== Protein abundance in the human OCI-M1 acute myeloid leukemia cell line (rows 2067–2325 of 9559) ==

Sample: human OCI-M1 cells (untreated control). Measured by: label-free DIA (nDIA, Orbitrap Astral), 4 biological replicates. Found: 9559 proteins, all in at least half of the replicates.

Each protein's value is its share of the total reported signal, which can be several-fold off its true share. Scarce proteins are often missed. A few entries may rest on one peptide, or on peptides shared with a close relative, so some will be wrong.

2067. ATP6V0D2 | 79 ppm
2068. URB2 | 79 ppm
2069. OSBPL9 | 79 ppm
2070. PTGS1 | 78 ppm
2071. RANBP2 | 78 ppm
2072. FAF2 | 78 ppm
2073. RAP1GDS1 | 78 ppm
2074. POLR2H | 78 ppm
2075. USP11 | 78 ppm
2076. LZIC | 78 ppm
2077. COX6A1 | 78 ppm
2078. MRPL15 | 78 ppm
2079. QTRT1 | 78 ppm
2080. DHPS | 78 ppm
2081. TP53RK | 78 ppm
2082. CDK9 | 77 ppm
2083. LSM7 | 77 ppm
2084. LAS1L | 77 ppm
2085. TSNAX | 77 ppm
2086. ACBD6 | 77 ppm
2087. CSTF1 | 77 ppm
2088. M6PR | 77 ppm
2089. FAHD1 | 77 ppm
2090. PITHD1 | 77 ppm
2091. SCCPDH | 77 ppm
2092. EXOSC8 | 77 ppm
2093. EXOSC9 | 77 ppm
2094. PTER | 77 ppm
2095. RBM12 | 77 ppm
2096. HECTD1 | 77 ppm
2097. PPIL1 | 77 ppm
2098. BACC1 | 76 ppm
2099. MRPL11 | 76 ppm
2100. FUBP3 | 76 ppm
2101. NDUFA12 | 76 ppm
2102. PLRG1 | 76 ppm
2103. RANBP3 | 76 ppm
2104. TRIP12 | 76 ppm
2105. SPC24 | 76 ppm
2106. HNRNPLL | 76 ppm
2107. POLR2G | 76 ppm
2108. SNX6 | 76 ppm
2109. TOMM5 | 76 ppm
2110. MRPL58 | 76 ppm
2111. SFXN3 | 75 ppm
2112. SCRIB | 75 ppm
2113. COA3 | 75 ppm
2114. PRIM2 | 75 ppm
2115. RRP7A | 75 ppm
2116. COPS3 | 75 ppm
2117. EIF2A | 75 ppm
2118. CMSS1 | 75 ppm
2119. GET4 | 75 ppm
2120. PNPO | 75 ppm
2121. LYAR | 75 ppm
2122. LUC7L | 75 ppm
2123. TMEM97 | 75 ppm
2124. ADPRS | 75 ppm
2125. CLPTM1L | 75 ppm
2126. GDI1 | 74 ppm
2127. INPP5D | 74 ppm
2128. CTR9 | 74 ppm
2129. MYL4 | 74 ppm
2130. NUP214 | 74 ppm
2131. SASH1 | 74 ppm
2132. AP3M1 | 74 ppm
2133. SRPRA | 74 ppm
2134. SUPV3L1 | 74 ppm
2135. RBM10 | 74 ppm
2136. USP24 | 74 ppm
2137. METTL13 | 74 ppm
2138. ALDH5A1 | 74 ppm
2139. CZIB | 74 ppm
2140. COQ8A | 74 ppm
2141. BAX | 74 ppm
2142. LIMA1 | 74 ppm
2143. UCHL3 | 74 ppm
2144. ACTR3B | 74 ppm
2145. TMEM14C | 74 ppm
2146. MRPS9 | 74 ppm
2147. RRP15 | 74 ppm
2148. FANCI | 73 ppm
2149. MRPL44 | 73 ppm
2150. NOP9 | 73 ppm
2151. NIFK | 73 ppm
2152. ACYP1 | 73 ppm
2153. TSG101 | 73 ppm
2154. IST1 | 73 ppm
2155. KEAP1 | 73 ppm
2156. SYMPK | 73 ppm
2157. GCDH | 73 ppm
2158. NUDT16 | 73 ppm
2159. PCID2 | 73 ppm
2160. HGS | 73 ppm
2161. TRMT2A | 73 ppm
2162. RNASEH2C | 73 ppm
2163. AMPD2 | 73 ppm
2164. GSK3A | 73 ppm
2165. IQGAP2 | 73 ppm
2166. NOP16 | 73 ppm
2167. LYN | 73 ppm
2168. SUCLG2 | 72 ppm
2169. TBC1D15 | 72 ppm
2170. ZRANB2 | 72 ppm
2171. PAK1IP1 | 72 ppm
2172. FKBP8 | 72 ppm
2173. TK1 | 72 ppm
2174. MACROD1 | 72 ppm
2175. KTN1 | 72 ppm
2176. DOHH | 72 ppm
2177. YME1L1 | 72 ppm
2178. AATF | 72 ppm
2179. GBE1 | 72 ppm
2180. MAP1LC3B2/MAP1LC3B | 72 ppm
2181. FASTKD5 | 72 ppm
2182. DBT | 72 ppm
2183. MPI | 72 ppm
2184. PRPSAP2 | 72 ppm
2185. DDAH2 | 72 ppm
2186. IGF2R | 72 ppm
2187. COASY | 72 ppm
2188. NOL7 | 72 ppm
2189. MRPL49 | 72 ppm
2190. SPTLC2 | 72 ppm
2191. LYPLAL1 | 72 ppm
2192. ARPP19 | 72 ppm
2193. TUBGCP2 | 72 ppm
2194. SRPK1 | 72 ppm
2195. FAM50A | 72 ppm
2196. COX6B1 | 72 ppm
2197. HMMR | 72 ppm
2198. SRRM1 | 72 ppm
2199. SWAP70 | 71 ppm
2200. SUMF2 | 71 ppm
2201. TOE1 | 71 ppm
2202. SP140L | 71 ppm
2203. AGPAT3 | 71 ppm
2204. EXOSC1 | 71 ppm
2205. EIF2B5 | 71 ppm
2206. GUSB | 71 ppm
2207. DERA | 71 ppm
2208. MRPL14 | 71 ppm
2209. PFKFB4 | 71 ppm
2210. GPX4 | 71 ppm
2211. LGALS9B | 71 ppm
2212. RPS29 | 71 ppm
2213. TATDN1 | 71 ppm
2214. UHRF1 | 71 ppm
2215. DTD1 | 71 ppm
2216. EMC3 | 71 ppm
2217. NDUFAF3 | 71 ppm
2218. RBM3 | 71 ppm
2219. GYS1 | 71 ppm
2220. TMED5 | 71 ppm
2221. TBPL1 | 71 ppm
2222. COIL | 71 ppm
2223. GOLGA2 | 71 ppm
2224. DYNC1LI2 | 71 ppm
2225. EPB41L3 | 71 ppm
2226. HERC4 | 71 ppm
2227. CHTOP | 70 ppm
2228. SLC29A1 | 70 ppm
2229. TFCP2 | 70 ppm
2230. CBFB | 70 ppm
2231. EEF1A2 | 70 ppm
2232. ABCB7 | 70 ppm
2233. STX12 | 70 ppm
2234. PNO1 | 70 ppm
2235. MAP3K20 | 70 ppm
2236. ASF1A | 70 ppm
2237. RHOT1 | 70 ppm
2238. ASPH | 70 ppm
2239. MBNL1 | 70 ppm
2240. COA4 | 70 ppm
2241. USP39 | 70 ppm
2242. WDR46 | 70 ppm
2243. HSPA1L | 70 ppm, detected in 3 of 4
2244. RBM15 | 70 ppm
2245. ACY1 | 70 ppm
2246. UBLCP1 | 70 ppm
2247. PRPSAP1 | 70 ppm
2248. DNAAF5 | 70 ppm
2249. TSPO | 70 ppm
2250. ELP1 | 70 ppm
2251. PEX14 | 70 ppm
2252. NDUFC2 | 70 ppm
2253. MRPL46 | 70 ppm
2254. GINS3 | 70 ppm
2255. HIKESHI | 70 ppm
2256. ACOT1 | 69 ppm
2257. NUP188 | 69 ppm
2258. LPCAT2 | 69 ppm
2259. KIFC1 | 69 ppm
2260. WDR11 | 69 ppm
2261. HMCN2 | 69 ppm, detected in 3 of 4
2262. RBM42 | 69 ppm
2263. CUTC | 69 ppm
2264. PIK3R4 | 69 ppm
2265. NUP88 | 69 ppm
2266. POLR2C | 69 ppm
2267. PPP2R1B | 69 ppm
2268. NRM | 69 ppm
2269. GNPNAT1 | 69 ppm
2270. PPP1R10 | 69 ppm
2271. NCDN | 69 ppm
2272. PYHIN1 | 69 ppm
2273. CAPN2 | 69 ppm
2274. CFAP20 | 68 ppm
2275. PPP3CA | 68 ppm
2276. TOR1AIP2 | 68 ppm
2277. MAPK3 | 68 ppm
2278. PSMB9 | 68 ppm
2279. VPS26B | 68 ppm
2280. SDCBP | 68 ppm
2281. STAM | 68 ppm
2282. TMEM205 | 68 ppm
2283. WDR74 | 68 ppm
2284. CELF2 | 68 ppm
2285. CHAMP1 | 68 ppm
2286. MTX2 | 68 ppm
2287. SEPHS2 | 68 ppm
2288. NKRF | 68 ppm
2289. PWP1 | 68 ppm
2290. RAB8A | 68 ppm
2291. DNPH1 | 68 ppm
2292. RPRD1A | 68 ppm
2293. NDUFAF4 | 68 ppm
2294. LARP4 | 68 ppm
2295. P3H1 | 68 ppm
2296. SLTM | 68 ppm
2297. CHMP5 | 68 ppm
2298. USP47 | 68 ppm
2299. EPDR1 | 68 ppm
2300. ASH2L | 67 ppm
2301. CMAS | 67 ppm
2302. CSNK1A1 | 67 ppm
2303. FECH | 67 ppm
2304. PSMB10 | 67 ppm
2305. ARRB1 | 67 ppm
2306. PGP | 67 ppm
2307. HMBS | 67 ppm
2308. NAA10 | 67 ppm
2309. SPAG7 | 67 ppm
2310. CSNK2A2 | 67 ppm
2311. DDX54 | 67 ppm
2312. RPAP3 | 67 ppm
2313. NXF1 | 67 ppm
2314. SYAP1 | 67 ppm
2315. TTC9C | 67 ppm
2316. ZC3H11A | 67 ppm
2317. PCM1 | 67 ppm
2318. RAB4B | 67 ppm
2319. LIG1 | 67 ppm
2320. TARS2 | 67 ppm
2321. CPVL | 67 ppm
2322. LRBA | 67 ppm
2323. SNAP23 | 67 ppm
2324. ARL15 | 67 ppm
2325. QTRT2 | 67 ppm